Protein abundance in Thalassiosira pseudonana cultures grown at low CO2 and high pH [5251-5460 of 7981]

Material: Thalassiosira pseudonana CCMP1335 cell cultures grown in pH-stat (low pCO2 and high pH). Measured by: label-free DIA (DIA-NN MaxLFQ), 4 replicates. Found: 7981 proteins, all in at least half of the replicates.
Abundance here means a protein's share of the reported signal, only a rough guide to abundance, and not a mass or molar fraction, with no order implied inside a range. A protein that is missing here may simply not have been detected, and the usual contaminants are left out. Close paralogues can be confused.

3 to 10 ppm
- DGAT – diacylglycerol O-acyltransferase [E9NME7]
- GGTB1 – Geranylgeranyl transferase type-2 subunit beta [B8C277]
- Hlip2 – High light induced protein 2 [B8BVE9]
- PCS2 – glutathione gamma-glutamylcysteinyltransferase [L7ZGG3]
- THAPSDRAFT_10093 – FAD-binding domain-containing protein [B8CD64]
- THAPSDRAFT_10129 – D-aminoacyl-tRNA deacylase [B8CD96]
- THAPSDRAFT_10385 – Carboxymuconolactone decarboxylase-like domain-containing protein [B8LCH7]
- THAPSDRAFT_10693 – Cyclin C-terminal domain-containing protein [B8CE91]
- THAPSDRAFT_11307 – ABC transporter domain-containing protein [B8LDN2]
- THAPSDRAFT_11386 – Uncharacterized protein [B8LDV6]
- THAPSDRAFT_11387 – CRAL-TRIO domain-containing protein [B8LDV7]
- THAPSDRAFT_11433 – non-specific serine/threonine protein kinase [B8CEI5]
- THAPSDRAFT_11826 – Uncharacterized protein [B8CFN7]
- THAPSDRAFT_12171 – Uncharacterized protein [B8CGN6]
- THAPSDRAFT_12189 – Uncharacterized protein [B8CGQ4]
- THAPSDRAFT_12637 – Myosin motor domain-containing protein [B8BQM3]
- THAPSDRAFT_1465 – Oxidation resistance protein 1 [B8BR11]
- THAPSDRAFT_1487 – PPPDE domain-containing protein [B8BR33]
- THAPSDRAFT_1506 – Roadblock/LAMTOR2 domain-containing protein [B8BR54]
- THAPSDRAFT_17008 – Ribonuclease [B8C1R2]
- THAPSDRAFT_17036 – Protein kinase domain-containing protein [B8LCE7]
- THAPSDRAFT_17208 – Casein kinase II subunit beta [B8CEY5]
- THAPSDRAFT_1734 – Pentacotripeptide-repeat region of PRORP domain-containing protein [B8BRS8]
- THAPSDRAFT_17484 – Nudix hydrolase domain-containing protein [B8LBX5]
- THAPSDRAFT_18091 – Phospholipase [B8C145]
- THAPSDRAFT_1965 – Uncharacterized protein [B8BSF3]
- THAPSDRAFT_2063 – SET domain-containing protein [B8BT99]
- THAPSDRAFT_20708 – acid phosphatase [B8BQ79]
- THAPSDRAFT_20951 – Uncharacterized protein [B8BRN3]
- THAPSDRAFT_20974 – Uncharacterized protein [B8BRT1]
- THAPSDRAFT_21078 – Uncharacterized protein [B8BSI4]
- THAPSDRAFT_21157 – Uncharacterized protein [B8BTM5]
- THAPSDRAFT_21173 – Pentacotripeptide-repeat region of PRORP domain-containing protein [B8BTQ4]
- THAPSDRAFT_21240 – Uncharacterized protein [B8BU52]
- THAPSDRAFT_21552 – Uncharacterized protein [B8BVY2]
- THAPSDRAFT_2157 – Cell division cycle protein 123 [B8BTJ3]
- THAPSDRAFT_21695 – Uncharacterized protein [B8BXG8]
- THAPSDRAFT_21705 – BSD domain-containing protein [B8BXI5]
- THAPSDRAFT_21707 – DUF6824 domain-containing protein [B8BXJ2]
- THAPSDRAFT_21708 – BSD domain-containing protein [B8BXJ3]
- THAPSDRAFT_21733 – Uncharacterized protein [B8BXN7]
- THAPSDRAFT_21856 – Uncharacterized protein [B8BYE2]
- THAPSDRAFT_21949 – Plastid lipid-associated protein/fibrillin conserved domain-containing protein [B8BYW6]
- THAPSDRAFT_22122 – JmjC domain-containing protein [B8C156]
- THAPSDRAFT_2224 – Selenoprotein F/M domain-containing protein [B8BTR2]
- THAPSDRAFT_22322 – NECAP PHear domain-containing protein [B8BZP8]
- THAPSDRAFT_22488 – UBL3-like ubiquitin domain-containing protein [B8C0N5]
- THAPSDRAFT_22554 – Peptidase S54 rhomboid domain-containing protein [B8C1T6]
- THAPSDRAFT_22656 – TatD related DNase [B8C2E2]
- THAPSDRAFT_22657 – Thioredoxin domain-containing protein [B8C2E3]
- THAPSDRAFT_22701 – Uncharacterized protein [B8C2P6]
- THAPSDRAFT_22714 – Uncharacterized protein [B8C2S2]
- THAPSDRAFT_22716 – WW domain-containing protein [B8C2S7]
- THAPSDRAFT_22723 – VASt domain-containing protein [B8C2T9]
- THAPSDRAFT_22726 – Uncharacterized protein [B8C2U9]
- THAPSDRAFT_22753 – Mechanosensitive ion channel MscS domain-containing protein [B8C2Z2]
- THAPSDRAFT_22794 – TLC domain-containing protein [B8C365]
- THAPSDRAFT_22810 – Uncharacterized protein [B8C396]
- THAPSDRAFT_22826 – Exportin-T [B8C3C8]
- THAPSDRAFT_22889 – HMG box domain-containing protein [B8C3R3]
- THAPSDRAFT_23105 – MMS19 nucleotide excision repair protein [B8C5R9]
- THAPSDRAFT_23274 – VWFA domain-containing protein [B8C4H1]
- THAPSDRAFT_23284 – Uncharacterized protein [B8C4I7]
- THAPSDRAFT_23296 – Uncharacterized protein [B8C4L7]
- THAPSDRAFT_2350 – Uncharacterized protein [B8BU41]
- THAPSDRAFT_23795 – Uncharacterized protein [B8C753]
- THAPSDRAFT_23897 – Uncharacterized protein [B8C7N8]
- THAPSDRAFT_2392 – Bud22 domain-containing protein [B8BU83]
- THAPSDRAFT_24007 – BHLH domain-containing protein [B8C8B5]
- THAPSDRAFT_24011 – Uncharacterized protein [B8C8C7]
- THAPSDRAFT_2407 – Uncharacterized protein [B8BUA0]
- THAPSDRAFT_24241 – OTU domain-containing protein [B8C8S4]
- THAPSDRAFT_24305 – U-box domain-containing protein [B8LBQ9]
- THAPSDRAFT_24347 – Orc1-like AAA ATPase domain-containing protein [B8LC02]
- THAPSDRAFT_24568 – DHHA2 domain-containing protein [B8CAU4]
- THAPSDRAFT_24583 – Nitroreductase domain-containing protein [B8CAX7]
- THAPSDRAFT_24618 – Uncharacterized protein [B8CB56]
- THAPSDRAFT_24665 – RanBP2-type domain-containing protein [B8CBF2]
- THAPSDRAFT_24679 – PCIF1 WW domain-containing protein [B8CBJ5]
- THAPSDRAFT_24700 – peptide-methionine (S)-S-oxide reductase [B8CBN7]
- THAPSDRAFT_24753 – Chorein N-terminal domain-containing protein [B8CBY6]
- THAPSDRAFT_2495 – ChrR-like cupin domain-containing protein [B8BUI8]
- THAPSDRAFT_24969 – Uncharacterized protein [B8CD38]
- THAPSDRAFT_25016 – Probable betaine aldehyde dehydrogenase [B8CDG7]
- THAPSDRAFT_2502 – Uncharacterized protein [B8BUJ5]
- THAPSDRAFT_25058 – Uncharacterized protein [B8CDM6]
- THAPSDRAFT_25160 – WW domain-containing protein [B8LCQ7]
- THAPSDRAFT_25198 – Helicase-associated domain-containing protein [B8CDU4]
- THAPSDRAFT_25284 – mRNA export factor GLE1 [B8CE94]
- THAPSDRAFT_2537 – PNPLA domain-containing protein [B8BUM9]
- THAPSDRAFT_25510 – tRNA/rRNA methyltransferase SpoU type domain-containing protein [B8LDK9]
- THAPSDRAFT_25558 – Uncharacterized protein [B8LDV5]
- THAPSDRAFT_25724 – Uncharacterized protein [B8CFJ0]
- THAPSDRAFT_25816 – Uncharacterized protein [B8CG51]
- THAPSDRAFT_25874 – Uncharacterized protein [B8CGH3]
- THAPSDRAFT_260939 – protein-tyrosine-phosphatase [B8BQV2]
- THAPSDRAFT_260943 – General transcription factor IIH subunit 4 [B8BQW1]
- THAPSDRAFT_261141 – 26S proteasome regulatory particle chain rpt6-like protein [B8BS90]
- THAPSDRAFT_261403 – Molybdate-anion transporter [B8BUM4]
- THAPSDRAFT_261606 – Pas-domain protein [B8BW11]
- THAPSDRAFT_261719 – catechol O-methyltransferase [B8BXB2]
- THAPSDRAFT_261935 – Thioredoxin [B8BW85]
- THAPSDRAFT_262361 – Beta-glycan assembly-like protein [B8C0S6]
- THAPSDRAFT_262610 – Nudix hydrolase domain-containing protein [B8C3K5]
- THAPSDRAFT_262827 – Uncharacterized protein [B8C5P1]
- THAPSDRAFT_262862 – RimM N-terminal domain-containing protein [B8C5U7]
- THAPSDRAFT_263528 – TRAF-type domain-containing protein [B8C840]
- THAPSDRAFT_263682 – GCK domain-containing protein [B8C9I7]
- THAPSDRAFT_263722 – 3'(2'),5'-bisphosphate nucleotidase [B8C9V4]
- THAPSDRAFT_263928 – Vascular plant-like receptor protein kinase [B8CAN0]
- THAPSDRAFT_264051 – Ubiquinol cytochrome c reductase [B8CBP1]
- THAPSDRAFT_264064 – ABC transporter [B8CBT2]
- THAPSDRAFT_264395 – Phosphatidylinositol 3-kinase [B8LCU5]
- THAPSDRAFT_268196 – PHD-type domain-containing protein [B8BTQ0]
- THAPSDRAFT_268350 – tRNA/rRNA methyltransferase SpoU type domain-containing protein [B8BVG9]
- THAPSDRAFT_268435 – Sulfotransferase domain-containing protein [B8BX55]
- THAPSDRAFT_268653 – DUF6824 domain-containing protein [B8C1I5]
- THAPSDRAFT_268822 – EF-hand domain-containing protein [B8C1T4]
- THAPSDRAFT_268966 – GH18 domain-containing protein [B8C3W0]
- THAPSDRAFT_269115 – DUF6824 domain-containing protein [B8C626]
- THAPSDRAFT_269487 – AB hydrolase-1 domain-containing protein [B8C954]
- THAPSDRAFT_269819 – GDP-Man:Man(3)GlcNAc(2)-PP-Dol alpha-1,2-mannosyltransferase [B8CD60]
- THAPSDRAFT_269997 – Uncharacterized protein [B8LDQ3]
- THAPSDRAFT_270273 – Thioredoxin [B8CFM7]
- THAPSDRAFT_27236 – Uncharacterized protein [B8BVK7]
- THAPSDRAFT_27564 – chorismate mutase [B8BYJ2]
- THAPSDRAFT_2777 – NFACT protein RNA binding domain-containing protein [B8BVB4]
- THAPSDRAFT_2974 – Uncharacterized protein [B8BVW2]
- THAPSDRAFT_3037 – Uncharacterized protein [B8BW24]
- THAPSDRAFT_3043 – Helicase-associated domain-containing protein [B8BW30]
- THAPSDRAFT_3141 – Uncharacterized protein [B8BWX7]
- THAPSDRAFT_33039 – Putative GTP diphosphokinase RSH1, chloroplastic [B8BW94]
- THAPSDRAFT_33094 – SAM-dependent MTase RsmB/NOP-type domain-containing protein [B8BWE3]
- THAPSDRAFT_33225 – Myosin motor domain-containing protein [B8BWB0]
- THAPSDRAFT_3331 – alpha-L-rhamnosidase [B8BXH4]
- THAPSDRAFT_33310 – Protein-S-isoprenylcysteine O-methyltransferase [B8C046]
- THAPSDRAFT_33601 – Uncharacterized protein [B8C104]
- THAPSDRAFT_33603 – Uncharacterized protein [B8C1B2]
- THAPSDRAFT_33653 – GrpE protein homolog [B8BZM1]
- THAPSDRAFT_35025 – GOST seven transmembrane domain-containing protein [B8C5T6]
- THAPSDRAFT_36798 – Protein kinase domain-containing protein [B8CA78]
- THAPSDRAFT_3725 – Uncharacterized protein [B8BYL2]
- THAPSDRAFT_37549 – 30S ribosomal protein S18 [B8CCI0]
- THAPSDRAFT_37824 – Peptidase C1A papain C-terminal domain-containing protein [B8LCW3]
- THAPSDRAFT_38472 – DEAD-box helicase OB fold domain-containing protein [B8CEI9]
- THAPSDRAFT_38490 – diacylglycerol O-acyltransferase [B8CEL8]
- THAPSDRAFT_38764 – Bromo domain-containing protein [B8CFA4]
- THAPSDRAFT_38813 – Uncharacterized protein [B8CG44]
- THAPSDRAFT_3963 – Sugar fermentation stimulation protein C-terminal domain-containing protein [B8BWG6]
- THAPSDRAFT_3987 – FAD dependent oxidoreductase domain-containing protein [B8BWJ1]
- THAPSDRAFT_41566 – Dynactin subunit 5 [B8C700]
- THAPSDRAFT_4182 – Protein DA1-like domain-containing protein [B8C158]
- THAPSDRAFT_4237 – Potassium channel tetramerisation-type BTB domain-containing protein [B8C1B1]
- THAPSDRAFT_4408 – Uncharacterized protein [B8BZ71]
- THAPSDRAFT_4424 – SAP domain-containing protein [B8BZ89]
- THAPSDRAFT_4433 – Sulfotransferase domain-containing protein [B8BZ97]
- THAPSDRAFT_4581 – Uncharacterized protein [B8BZP6]
- THAPSDRAFT_4729 – Digalactosyldiacylglycerol synthase [B8C047]
- THAPSDRAFT_4816 – WW domain-containing protein [B8C0D5]
- THAPSDRAFT_4829 – Dynein attachment factor N-terminal domain-containing protein [B8C0E8]
- THAPSDRAFT_5079 – tRNA:m(4)X modification enzyme TRM13 [B8C1W8]
- THAPSDRAFT_5175 – riboflavin kinase [B8C262]
- THAPSDRAFT_5405 – PsbP C-terminal domain-containing protein [B8C2U1]
- THAPSDRAFT_5452 – THH1/TOM1/TOM3 domain-containing protein [B8C2Y6]
- THAPSDRAFT_5557 – tRNA-dihydrouridine(16/17) synthase [NAD(P)(+)] [B8C389]
- THAPSDRAFT_5604 – Uncharacterized protein [B8C3D5]
- THAPSDRAFT_5666 – Uncharacterized protein [B8C3J7]
- THAPSDRAFT_5797 – Thiamine-triphosphatase [B8C3X6]
- THAPSDRAFT_5869 – Uncharacterized protein [B8C4W5]
- THAPSDRAFT_5996 – carnosine N-methyltransferase [B8C596]
- THAPSDRAFT_6174 – Uncharacterized protein [B8C5S4]
- THAPSDRAFT_6379 – Alcohol dehydrogenase iron-type/glycerol dehydrogenase GldA domain-containing protein [B8C456]
- THAPSDRAFT_6398 – Uncharacterized protein [B8C475]
- THAPSDRAFT_7365 – JmjC domain-containing protein [B8C6C2]
- THAPSDRAFT_7493 – Uncharacterized protein [B8C6N9]
- THAPSDRAFT_7527 – Uncharacterized protein [B8C6S3]
- THAPSDRAFT_7537 – Anoctamin transmembrane domain-containing protein [B8C6T3]
- THAPSDRAFT_7874 – Uncharacterized protein [B8C7S1]
- THAPSDRAFT_8338 – Uncharacterized protein [B8C974]
- THAPSDRAFT_8546 – Membrane insertase YidC/Oxa/ALB C-terminal domain-containing protein [B8C9T5]
- THAPSDRAFT_889 – Uncharacterized protein [B8BSQ9]
- THAPSDRAFT_8967 – Uncharacterized protein [B8CA03]
- THAPSDRAFT_9265 – DUF1736 domain-containing protein [B8CAU2]
- THAPSDRAFT_950 – Uncharacterized protein [B8BSX0]
- THAPSDRAFT_9502 – Uncharacterized protein [B8CBI1]
- THAPSDRAFT_9566 – Uncharacterized protein [B8CBP6]
- THAPSDRAFT_9918 – (S)-ureidoglycine aminohydrolase cupin domain-containing protein [B8CCN3]
- THAPSDRAFT_bd1161 – Uncharacterized protein [B8LE54]
- THAPSDRAFT_bd1891 – Orc1-like AAA ATPase domain-containing protein [B8LEP2]
- THAPSDRAFT_bd1959 – Uncharacterized protein [B8LEZ6]
- THAPSDRAFT_bd705 – SPX domain-containing protein [B8LE43]
- THAPSDRAFT_bd789 – ABC transmembrane type-1 domain-containing protein [B8LEB1]
- THAPSDRAFT_bd935 – TFIIS N-terminal domain-containing protein [B8LEL4]
- THAPS_10856 – Methyltransferase domain-containing protein [B5YLP9]
- THAPS_10878 – GRIP domain-containing protein [B5YLS1]
- THAPS_10893 – Uncharacterized protein [B5YLT6]
- THAPS_15539 – tRNA synthetases class I catalytic domain-containing protein [B5YLT0]
- THAPS_16501 – Protein kinase [B5YNW7]
- THAPS_23466 – Uncharacterized protein [B5YN01]
- THAPS_263203 – Hypothetical glutamyl-tRNA amidotransferase [B5YN70]
- THAPS_269314 – Uncharacterized protein [B5YNZ6]
- THAPS_38047 – RCC1-like domain-containing protein [B5YM64]
- THAPS_6683 – HMG box domain-containing protein [B5YP78]
- THAPS_6826 – PH domain-containing protein [B5YML0]
- THAPS_6876 – NAD(P)-binding domain-containing protein [B5YMQ8]
- THAPS_7066 – Uncharacterized protein [B5YN93]
- THAPS_7076 – Uncharacterized protein [B5YNA2]
- THAPS_7332 – Uncharacterized protein [B5YP05]
- Tpt8 – Sugar phosphate transporter domain-containing protein [B8LBY4]
- ZFP4 – Zinc finger like protein [B8C7Y0]